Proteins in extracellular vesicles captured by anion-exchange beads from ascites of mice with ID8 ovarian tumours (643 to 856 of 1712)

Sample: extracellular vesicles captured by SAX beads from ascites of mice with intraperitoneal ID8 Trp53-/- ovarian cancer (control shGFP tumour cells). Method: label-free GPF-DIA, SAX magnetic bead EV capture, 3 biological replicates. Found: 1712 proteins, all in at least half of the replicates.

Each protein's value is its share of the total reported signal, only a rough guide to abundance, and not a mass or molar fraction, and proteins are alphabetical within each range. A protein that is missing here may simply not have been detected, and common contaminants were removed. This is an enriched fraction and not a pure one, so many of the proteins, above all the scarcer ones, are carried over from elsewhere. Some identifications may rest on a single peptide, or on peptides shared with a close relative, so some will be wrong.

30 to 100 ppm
Gene,Known location
Abcf1,cytoplasm and nucleus
Acin1,nucleus and nucleoplasm
Actr3,cytoplasm and cytoskeleton
Aldh1a1,cytoplasm and cytosol
Angptl4,secreted and extracellular space
Angptl6,secreted
Ap2b1,cell membrane and membrane
Ap2m1,cell membrane and membrane
Api5,nucleus and cytoplasm
Apobr,cell membrane
Apoc4,secreted
Arf3/Arf1,Golgi and cytoplasm
Arhgap1,cytoplasm
Arih2,nucleus and cytoplasm
Arpc1b,cytoplasm and cytoskeleton
Bsg,cell membrane and photoreceptor inner segment
Btd,secreted and extracellular space
Bub3,nucleus and chromosome
C8b,secreted and target cell membrane
Canx,endoplasmic reticulum and mitochondrion
Capza2,
Cavin2,cytoplasm and cytosol
Cby2,
Ccar1,cytoplasm and perinuclear region
Cct2,cytoplasm
Cct3,cytoplasm
Cct5,cytoplasm and cytoskeleton
Cct6a,cytoplasm
Cct7,cytoplasm
Cd2bp2,cytoplasm and nucleus
Cdc42,cell membrane and midbody
Cfi,secreted and extracellular space
Cfl1,nucleus and cytoplasm
Cftr,apical cell membrane and early endosome membrane
Chgb,secreted
Clic4,cytoplasm and cytoskeleton
Clip1,cytoplasm and cytoskeleton
Col7a1,secreted and extracellular space
Colec10,secreted and Golgi
Cops5,cytoplasm and cytosol
Coro1a,cytoplasm and cytoskeleton
Coro7,Golgi and cytoplasmic vesicle
Cx3cl1,cell membrane and secreted
Dbnl,cytoplasm and cytoskeleton
Dcaf8,nucleus and cytoplasm
Dsp,cell junction and desmosome
Dync1i2,cytoplasm and cytoskeleton
Efemp2,secreted and extracellular space
Eftud2,nucleus
Egflam,secreted and extracellular space
Ehd1,recycling endosome membrane and early endosome membrane
Eif2b4,cytoplasm and cytosol
Eif2b5,cytoplasm and cytosol
Eif3e,cytoplasm and nucleus
Eif3f,cytoplasm
Eif3i,cytoplasm
Eif3j1/Eif3j2,cytoplasm
Eif4a3,nucleus and cytoplasm
Eif5b,cytoplasm
Eif6,cytoplasm and nucleus
Elp1,cytoplasm and nucleus
Epb41l1,cytoplasm and cytoskeleton
Eprs1,cytoplasm and cytosol
Eps15,cytoplasm and cell membrane
Faf1,nucleus
Fen1,nucleus and nucleolus
Fkbp4,cytoplasm and cytosol
Flnc,cytoplasm and membrane
Fscn1,cytoplasm and cytosol
Fstl1,secreted
Fth1,cytoplasm and cytoplasmic vesicle
Galk1,
Gnb2,cytoplasm and perinuclear region
Gnl1,
Gsdmd,cytoplasm and cytosol
Gstm1,cytoplasm
H2ac20/Hist2h2aa1/H2aj,nucleus and chromosome
Hcls1,mitochondrion
Hgfac,secreted
Hk2,mitochondrion and cytoplasm
Hmcn2,secreted and extracellular space
Hnrnpk,cytoplasm and nucleus
Hnrnpul2,nucleus
Iars1,cytoplasm and cytosol
Igsf10,secreted
Ilf3,nucleus and nucleolus
Ipo4,cytoplasm and nucleus
Ipo9,cytoplasm and nucleus
Iqgap1,cell membrane and nucleus
Islr,secreted
Kap,secreted
Kdm5a,nucleus and nucleolus
Kif5b,cytoplasm and cytoskeleton
Lamb2,secreted and extracellular space
Lfng,Golgi
Lgals7,cytoplasm and nucleus
Lifr,cell membrane and secreted
Lmna,nucleus and nucleoplasm
Loxl1,secreted and extracellular space
Lrba,cell membrane and endoplasmic reticulum
Lsr,cell membrane and cell junction
Man2a2,Golgi
Man2b1,lysosome
Map2k1,cytoplasm and cytoskeleton
Map4k4,cytoplasm
Masp2,secreted
Matn2,secreted
Mbl1,secreted
Mcm2,nucleus and chromosome
Mcm6,nucleus and chromosome
Mia3,endoplasmic reticulum
Mmrn2,secreted and extracellular space
Mrto4,nucleus and nucleolus
Mta2,nucleus
Mthfd1,cytoplasm
Myh10,cell projection and lamellipodium
Myo18a,Golgi and cytoplasm
Myo1b,
Myo1c,cytoplasm and nucleus
Nckap1,cell membrane and cell projection
Ndnf,secreted
Neo1,cell membrane
Nes,
Nfkb1,cytoplasm and nucleus
Nherf1,cytoplasm and apical cell membrane
Nolc1,nucleus and nucleolus
Npepps,cytoplasm and cytosol
Nsfl1c,nucleus and Golgi
Nt5c2,cytoplasm and cytosol
Oga,cytoplasm and nucleus
Ogn,secreted and extracellular space
P01667,
P01728,
P01750,
Pabpc1,cytoplasm and stress granule
Pam,cytoplasmic vesicle and secretory vesicle membrane
Parvb,cell junction and focal adhesion
Pcsk5,secreted and endomembrane system
Pcsk9,cytoplasm and secreted
Pdcd6ip,cytoplasm and cytosol
Pgc,secreted
Pkhd1l1,membrane and cell projection
Plch1,cytoplasm and membrane
Plod1,rough endoplasmic reticulum membrane
Plxdc1,cell membrane and cell junction
Plxnb2,cell membrane
Ppp2cb,cytoplasm and nucleus
Ppp2r1a,cytoplasm and nucleus
Ppp6r3,cytoplasm and nucleus
Prkar2a,cytoplasm and cell membrane
Prkar2b,cytoplasm and cell membrane
Prmt1,nucleus and nucleoplasm
Prmt5,cytoplasm and nucleus
Psmd11,
Psmd12,
Psme2,
Ptgr1,cytoplasm
Ptprz1,cell membrane and secreted
Pura,nucleus
Rab14,recycling endosome and early endosome membrane
Rab35,cell membrane and membrane
Rab4a,membrane and cytoplasm
Rab6a,Golgi and cytoplasmic vesicle
Rab8a,cell membrane and Golgi
Rab8b,cell membrane and cytoplasmic vesicle
Rad23a,nucleus
Rad23b,nucleus and cytoplasm
Ranbp3,cytoplasm and nucleus
Rbm39,nucleus
Rhog,cell membrane
Rpl14,cytoplasm
Rpl17,cytoplasm
Rpl23,cytoplasm
Rpl34,cytoplasm and cytosol
Rpl8,cytoplasm
Rps11,cytoplasm and nucleus
Rps20,cytoplasm
S100a11,cytoplasm and nucleus
Safb,nucleus
Samhd1,nucleus and chromosome
Sdc4,membrane and secreted
Serpina3b,secreted
Serpina6,secreted
Serpinb6,cytoplasm
Set,cytoplasm and cytosol
Sf3b1,nucleus
Skp1,
Snd1,cytoplasm and nucleus
Snrnp70,nucleus and nucleoplasm
Speg,nucleus
Spr,cytoplasm
Sptb,cytoplasm and cytoskeleton
Srrt,nucleus and nucleoplasm
Stom,cell membrane and cytoplasm
Strap,cytoplasm and nucleus
Tagln2,
Tgfb1,secreted and extracellular space
Thbs2,
Tkfc,
Tnks1bp1,nucleus and cytoplasm
Tpi1,cytoplasm
Tpm1,cytoplasm and cytoskeleton
Tpm2,cytoplasm and cytoskeleton
Tubb2b,cytoplasm and cytoskeleton
Txnl1,cytoplasm and nucleus
U2af1,nucleus
U2af2,nucleus
Usp14,cytoplasm and cell membrane
Vwa1,secreted and extracellular space
Xpo1,cytoplasm and nucleus
Xrcc5,nucleus and nucleolus
Xylt1,Golgi
Xylt2,Golgi and secreted
Zranb2,nucleus